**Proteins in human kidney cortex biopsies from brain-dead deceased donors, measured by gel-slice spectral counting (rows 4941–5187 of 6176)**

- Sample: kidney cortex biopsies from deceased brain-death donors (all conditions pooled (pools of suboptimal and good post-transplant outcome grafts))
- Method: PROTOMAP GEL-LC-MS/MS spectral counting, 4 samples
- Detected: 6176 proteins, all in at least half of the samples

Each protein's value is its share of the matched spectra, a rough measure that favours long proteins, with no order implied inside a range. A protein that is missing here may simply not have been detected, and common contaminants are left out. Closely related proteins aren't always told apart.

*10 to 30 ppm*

- ABCC1
- ACOT4
- ACYP1
- AKT1S1
- ANKRD18A
- ANKRD2
- AP1S3
- AP5Z1
- ARSA
- B3GAT3
- BAK1
- BCAS3
- BCCIP
- BORCS5
- C19orf12
- CASP3
- CASP8
- CDC42SE2
- CDH3
- CEP170B
- CHORDC1
- CIB1
- CLC
- CRBN
- CREB1
- CYBRD1
- DDX21
- DIAPH2
- DIDO1
- DNAH5
- DNAJB7
- DNTTIP1
- DPF2
- DYNLT3
- EDEM3
- EHBP1
- EIF5B
- ELP5
- EMC10
- ENTPD3
- EPN2
- ETFRF1
- EXOG
- FAM171A1
- FAM210B
- FGF1
- FGL1
- FNBP1
- FRYL
- FUNDC1
- G6PC1
- GABARAP
- GAL3ST1
- GDAP2
- GIMAP5
- GIPC3
- GTF2H4
- GYPC
- HID1
- HOXD8
- IGFBP1
- INTS4
- INTS5
- IRF3
- LIAS
- LIMS2
- LIPT2
- LTC4S
- LYSMD1
- MANBAL
- MAP2K6
- MARCKSL1
- MGRN1
- Mgu
- MRPL35
- MRPS17
- MTMR14
- MUC13
- MYH6
- NABP2
- NCBP3
- NELFE
- NFIC
- NIBAN1
- NMRK1
- NPR3
- NT5C3B
- OAS2
- PHAF1
- PLCXD3
- PLEKHA2
- PNN
- PNPLA4
- PNPLA8
- POLB
- POP7
- POTEF
- PPBP
- PPIE
- PPP1CC
- PPP1R12B
- PPP2R2D
- PPP2R3A
- PPTC7
- PTCD1
- RAB11FIP2
- RABGAP1L
- RAF1
- RAMAC
- RAP2B
- RAP2C
- RASSF4
- RBM22
- RFK
- RPP25L
- RPUSD3
- RRM1
- RSF1
- RUFY3
- RWDD1
- SEC11C
- SERPINB8
- SF3B4
- SFN
- SIL1
- SLC12A9
- SLC23A3
- SLC2A1
- SLC4A5
- SLC5A11
- SLC5A8
- SMAP1
- SMARCA1
- SMPDL3B
- SP3
- SPPL2A
- SPTBN4
- SPTLC3
- SRBD1
- STK11IP
- STK25
- STRA6
- SUMO3
- TDRP
- TFAP2D
- TFEB
- TMEM259
- TMEM41A
- TNRC6B
- TPRG1L
- TRAPPC6A
- TSPAN4
- UBE2G2
- UXT
- VANGL1
- VMA12
- VPS37B
- WDR12
- WIPF1
- XPO4
- ZCWPW1
- ZNF541
- ZNF608

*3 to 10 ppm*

- ABCD4
- ADARB1
- ADPRH
- ANKLE2
- ARHGEF37
- ARMC6
- ATG101
- BET1L
- C10orf67
- C4B
- C8orf33
- CLDN10
- CNGA3
- CNNM3
- COX14
- CPB2
- CYB5R2
- CYP27B1
- CYP8B1
- DDHD2
- DDX46
- DENND2D
- DMAP1
- DSC2
- FAM20B
- FIG4
- GGT7
- GIMAP8
- GORASP1
- HBS1L
- HPGD
- IL6ST
- INTS9
- IP6K1
- ISY1
- ITGA10
- LCP2
- LYRM9
- MAB21L4
- MAN1A2
- MAP3K19
- MYO18B
- NAPEPLD
- NDUFA4L2
- NFAT5
- NOA1
- NOC3L
- OBSCN
- PDE2A
- PF4
- PGM2L1
- PKIG
- PPCDC
- PSMG4
- PTDSS2
- RAD9A
- RCL1
- RCSD1
- RHCG
- RNPS1
- RTL8C
- RTN2
- SAMD12
- SAP130
- SDF2
- SLC16A1
- SLC25A23
- SMNDC1
- SNCA
- SPEF2
- SZRD1
- TCEA3
- TEP1
- TIA1
- TMEM179B
- TMSB10
- TNFAIP8L1
- TRIQK
- TSC1
- TSR1
- UBE2F
- UPP1
- URI1
- ZFYVE1